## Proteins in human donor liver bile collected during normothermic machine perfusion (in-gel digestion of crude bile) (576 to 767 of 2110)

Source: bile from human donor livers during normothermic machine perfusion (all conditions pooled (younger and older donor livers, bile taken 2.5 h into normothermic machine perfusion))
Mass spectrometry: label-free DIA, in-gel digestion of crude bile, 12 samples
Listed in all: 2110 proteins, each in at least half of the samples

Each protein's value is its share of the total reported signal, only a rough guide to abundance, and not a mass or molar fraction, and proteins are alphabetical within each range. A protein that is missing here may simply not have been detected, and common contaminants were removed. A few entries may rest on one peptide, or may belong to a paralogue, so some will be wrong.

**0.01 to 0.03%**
Long-chain-fatty-acid--CoA ligase 4 (ACSL4) [O60488]; Alpha-adducin (ADD1) [P35611]; Adhesion G-protein coupled receptor G6 (ADGRG6) [Q86SQ4]; Adenosine kinase (ADK) [P55263]; Adenylosuccinate lyase (ADSL) [P30566]; Glycogen debranching enzyme (AGL) [P35573]; Agrin (AGRN) [O00468]; GTP:AMP phosphotransferase AK3, mitochondrial (AK3) [Q9UIJ7]; Aldo-keto reductase family 1 member B1 (AKR1B1) [P15121]; Aldo-keto reductase family 1 member C2 (AKR1C2) [P52895].
Aldo-keto reductase family 7 member A3 (AKR7A3) [O95154]; Aldehyde dehydrogenase family 16 member A1 (ALDH16A1) [Q8IZ83]; Annexin A7 (ANXA7) [P20073]; Apolipoprotein M (APOM) [O95445]; Adenine phosphoribosyltransferase (APRT) [P07741]; Coatomer subunit delta (ARCN1) [P48444]; ADP-ribosylation factor 4 (ARF4) [P18085]; Actin-related protein 2/3 complex subunit 3 (ARPC3) [O15145]; Arrestin domain-containing protein 1 (ARRDC1) [Q8N5I2]; Apoptosis regulator BAX (BAX) [Q07812].
3'(2'),5'-bisphosphate nucleotidase 1 (BPNT1) [O95861]; Bone marrow stromal antigen 2 (BST2) [Q10589]; Ester hydrolase C11orf54 (C11orf54) [Q9H0W9]; Calcium-binding protein 39 (CAB39) [Q9Y376]; Calcyclin-binding protein (CACYBP) [Q9HB71]; Calreticulin (CALR) [P27797]; Cullin-associated NEDD8-dissociated protein 1 (CAND1) [Q86VP6]; Cystathionine beta-synthase (CBS) [P35520]; T-complex protein 1 subunit zeta (CCT6A) [P40227]; T-complex protein 1 subunit eta (CCT7) [Q99832].
T-complex protein 1 subunit theta (CCT8) [P50990]; Complement factor H-related protein 2 (CFHR2) [P36980]; Calponin-3 (CNN3) [Q15417]; Coactosin-like protein (COTL1) [Q14019]; Cullin-1 (CUL1) [Q13616]; Ubiquitin carboxyl-terminal hydrolase CYLD (CYLD) [Q9NQC7]; Cysteine-rich and transmembrane domain-containing protein 1 (CYSTM1) [Q9H1C7]; DCN1-like protein 1 (DCUN1D1) [Q96GG9]; 5-hydroxymethyl-dUMP N-hydrolase (DNPH1) [O43598]; EH domain-containing protein 4 (EHD4) [Q9H223].
Eukaryotic translation initiation factor 2 subunit 3 (EIF2S3) [P41091]; Protein 4.1 (EPB41) [P11171]; Epidermal growth factor receptor kinase substrate 8 (EPS8) [Q12929]; Epidermal growth factor receptor kinase substrate 8-like protein 2 (EPS8L2) [Q9H6S3]; Coagulation factor XI (F11) [P03951]; Low affinity immunoglobulin gamma Fc region receptor III-A (FCGR3A) [P08637]; Fumarate hydratase, mitochondrial (FH) [P07954]; Peptidyl-prolyl cis-trans isomerase FKBP1A (FKBP1A) [P62942]; Peptidyl-prolyl cis-trans isomerase FKBP4 (FKBP4) [Q02790]; Fascin (FSCN1) [Q16658].
Tissue alpha-L-fucosidase (FUCA1) [P04066]; Galactose mutarotase (GALM) [Q96C23]; Polypeptide N-acetylgalactosaminyltransferase 2 (GALNT2) [Q10471]; 1,4-alpha-glucan-branching enzyme (GBE1) [Q04446]; Glia maturation factor beta (GMFB) [P60983]; Mannose-1-phosphate guanylyltransferase catalytic subunit beta (GMPPB) [Q9Y5P6]; N-acetylglucosamine-6-sulfatase (GNS) [P15586]; Glutathione peroxidase 1 (GPX1) [P07203]; Phospholipid hydroperoxide glutathione peroxidase GPX4 (GPX4) [P36969]; Glutathione S-transferase Mu 2 (GSTM2) [P28161].
Factor VII-activating protease (HABP2) [Q14520]; Histidine ammonia-lyase (HAL) [P42357]; Adenosine 5'-monophosphoramidase HINT1 (HINT1) [P49773]; Porphobilinogen deaminase (HMBS) [P08397]; Histamine N-methyltransferase (HNMT) [P50135]; Heterogeneous nuclear ribonucleoproteins C1/C2 (HNRNPC) [P07910]; Heterochromatin protein 1-binding protein 3 (HP1BP3) [Q5SSJ5]; Endoplasmic reticulum chaperone BiP (HSPA5) [P11021]; Heat shock protein beta-1 (HSPB1) [P04792]; 60 kDa heat shock protein, mitochondrial (HSPD1) [P10809].
Insulin-degrading enzyme (IDE) [P14735]; Immunoglobulin heavy variable 3-13 (IGHV3-13) [P01766]; Immunoglobulin kappa variable 3D-15 (IGKV3D-15) [A0A087WSY6]; Immunoglobulin lambda variable 2-8 (IGLV2-8) [P01709]; Integrin alpha-1 (ITGA1) [P56199]; Ketohexokinase (KHK) [P50053]; Importin subunit beta-1 (KPNB1) [Q14974]; Lysosome-associated membrane glycoprotein 2 (LAMP2) [P13473]; Glutathione S-transferase LANCL1 (LANCL1) [O43813]; Neutrophil gelatinase-associated lipocalin (LCN2) [P80188].
Leukocyte cell-derived chemotaxin-2 (LECT2) [O14960]; Phospholysine phosphohistidine inorganic pyrophosphate phosphatase (LHPP) [Q9H008]; Vesicular integral-membrane protein VIP36 (LMAN2) [Q12907]; Acyl-protein thioesterase 1 (LYPLA1) [O75608]; Core histone macro-H2A.1 (MACROH2A1) [O75367]; Dual specificity mitogen-activated protein kinase kinase 1 (MAP2K1) [Q02750]; Mannose-binding protein C (MBL2) [P11226]; Malate dehydrogenase, mitochondrial (MDH2) [P40926]; Myeloperoxidase (MPO) [P05164]; Methylthioribose-1-phosphate isomerase (MRI1) [Q9BV20].
Microsomal triglyceride transfer protein large subunit (MTTP) [P55157]; Diphosphomevalonate decarboxylase (MVD) [P53602]; Myosin-binding protein H-like (MYBPHL) [A2RUH7]; Nicotinamide phosphoribosyltransferase (NAMPT) [P43490]; Neogenin (NEO1) [Q92859]; Neuropilin-1 (NRP1) [O14786]; Vesicle-fusing ATPase (NSF) [P46459]; Ubiquitin thioesterase OTUB1 (OTUB1) [Q96FW1]; Protein kinase C and casein kinase substrate in neurons protein 3 (PACSIN3) [Q9UKS6]; Platelet-activating factor acetylhydrolase IB subunit beta (PAFAH1B1) [P43034].
Phenylalanine-4-hydroxylase (PAH) [P00439]; Bifunctional phosphoribosylaminoimidazole carboxylase/phosphoribosylaminoimidazole succinocarboxamide synthetase (PAICS) [P22234]; Pterin-4-alpha-carbinolamine dehydratase (PCBD1) [P61457]; Poly(rC)-binding protein 1 (PCBP1) [Q15365]; Protein disulfide-isomerase A4 (PDIA4) [P13667]; Chronophin (PDXP) [Q96GD0]; Phosphopentomutase (PGM2) [Q96G03]; Glycerol-3-phosphate phosphatase (PGP) [A6NDG6]; Phosphatidylinositol 4-kinase alpha (PI4KA) [P42356]; PITH domain-containing protein 1 (PITHD1) [Q9GZP4].
Pyruvate kinase PKM (PKM) [P14618]; Plectin (PLEC) [Q15149]; Phosphoribosyl pyrophosphate synthase-associated protein 1 (PRPSAP1) [Q14558]; Proteasome subunit alpha type-6 (PSMA6) [P60900]; Proteasome subunit beta type-7 (PSMB7) [Q99436]; 26S proteasome non-ATPase regulatory subunit 13 (PSMD13) [Q9UNM6]; Prostaglandin E synthase 3 (PTGES3) [Q15185]; Serine/threonine-protein phosphatase 2A activator (PTPA) [Q15257]; Sulfhydryl oxidase 1 (QSOX1) [O00391]; Ras-related protein Ral-B (RALB) [P11234].
Retinol-binding protein 5 (RBP5) [P82980]; Ribose-5-phosphate isomerase (RPIA) [P49247]; Large ribosomal subunit protein uL11 (RPL12) [P30050]; Large ribosomal subunit protein eL22 (RPL22) [P35268]; Dolichyl-diphosphooligosaccharide--protein glycosyltransferase subunit 1 (RPN1) [P04843]; Small ribosomal subunit protein eS21 (RPS21) [P63220]; Small ribosomal subunit protein uS2 (RPSA) [P08865]; Serpin A11 (SERPINA11) [Q86U17]; Plasminogen activator inhibitor 1 (SERPINE1) [P05121]; Tyrosine-protein phosphatase non-receptor type substrate 1 (SIRPA) [P78324].
Solute carrier family 2, facilitated glucose transporter member 2 (SLC2A2) [P11168]; Staphylococcal nuclease domain-containing protein 1 (SND1) [Q7KZF4]; Extracellular superoxide dismutase [Cu-Zn] (SOD3) [P08294]; Beta-galactoside alpha-2,6-sialyltransferase 1 (ST6GAL1) [P15907]; Transferrin receptor protein 2 (TFR2) [Q9UP52]; Thiol S-methyltransferase TMT1A (TMT1A) [Q9H8H3]; Translationally-controlled tumor protein (TPT1) [P13693]; Thiosulfate sulfurtransferase (TST) [Q16762]; Tetratricopeptide repeat protein 38 (TTC38) [Q5R3I4]; Ubiquitin-conjugating enzyme E2 D2 (UBE2D2) [P62837].
Ubiquitin-conjugating enzyme E2 L3 (UBE2L3) [P68036]; 14-3-3 protein theta (YWHAQ) [P27348].

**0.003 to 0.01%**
Alanine--tRNA ligase, cytoplasmic (AARS1) [P49588]; 3-ketoacyl-CoA thiolase, peroxisomal (ACAA1) [P09110]; Anoctamin-6 (ANO6) [Q4KMQ2]; AP-2 complex subunit mu (AP2M1) [Q96CW1]; ADP-ribosylation factor 6 (ARF6) [P62330]; Actin-related protein 2/3 complex subunit 1A (ARPC1A) [Q92747]; Bifunctional purine biosynthesis protein ATIC (ATIC) [P31939]; V-type proton ATPase catalytic subunit A (ATP6V1A) [P38606]; BAR/IMD domain-containing adapter protein 2 (BAIAP2) [Q9UQB8]; Complement component C7 (C7) [P10643]; F-actin-capping protein subunit beta (CAPZB) [P47756]; Complement decay-accelerating factor (CD55) [P08174]; Hsp90 co-chaperone Cdc37 (CDC37) [Q16543]; Complement factor H-related protein 5 (CFHR5) [Q9BXR6]; Clarin-3 (CLRN3) [Q8NCR9]; UMP-CMP kinase (CMPK1) [P30085]; Coronin-1B (CORO1B) [Q9BR76]; NADH-cytochrome b5 reductase 3 (CYB5R3) [P00387]; Plasma membrane ascorbate-dependent reductase CYBRD1 (CYBRD1) [Q53TN4]; Ethylmalonyl-CoA decarboxylase (ECHDC1) [Q9NTX5]; Neutrophil elastase (ELANE) [P08246]; Epoxide hydrolase 1 (EPHX1) [P07099]; Guanine nucleotide-binding protein G(o) subunit alpha (GNAO1) [P09471]; G-protein coupled receptor family C group 5 member B (GPRC5B) [Q9NZH0]; Glutathione peroxidase 3 (GPX3) [P22352]; Glutathione S-transferase theta-1 (GSTT1) [P30711]; Immunoglobulin delta heavy chain (IGD) [P0DOX3]; Insulin-like growth factor-binding protein complex acid labile subunit (IGFALS) [P35858]; Galectin-1 (LGALS1) [P09382].
Galectin-3 (LGALS3) [P17931]; Mucin-6 (MUC6) [Q6W4X9]; Myeloid-derived growth factor (MYDGF) [Q969H8]; Ribosyldihydronicotinamide dehydrogenase [quinone] (NQO2) [P16083]; GTPase NRas (NRAS) [P01111]; D-3-phosphoglycerate dehydrogenase (PHGDH) [O43175]; Serum paraoxonase/arylesterase 1 (PON1) [P27169]; Serine/threonine-protein phosphatase PP1-beta catalytic subunit (PPP1CB) [P62140]; 26S proteasome non-ATPase regulatory subunit 5 (PSMD5) [Q16401]; 26S proteasome non-ATPase regulatory subunit 8 (PSMD8) [P48556]; Proteasome inhibitor PI31 subunit (PSMF1) [Q92530]; Ras-related protein Rab-5A (RAB5A) [P20339]; Ras-related protein Rab-7a (RAB7A) [P51149]; Blood group Rh(CE) polypeptide (RHCE) [P18577]; Sorting nexin-18 (SNX18) [Q96RF0]; Transgelin-2 (TAGLN2) [P37802]; Threonine--tRNA ligase 1, cytoplasmic (TARS1) [P26639]; Non-selective voltage-gated ion channel VDAC2 (VDAC2) [P45880]; Vacuolar protein sorting-associated protein 29 (VPS29) [Q9UBQ0]; ATPase WRNIP1 (WRNIP1) [Q96S55]; Tyrosine-protein kinase Yes (YES1) [P07947].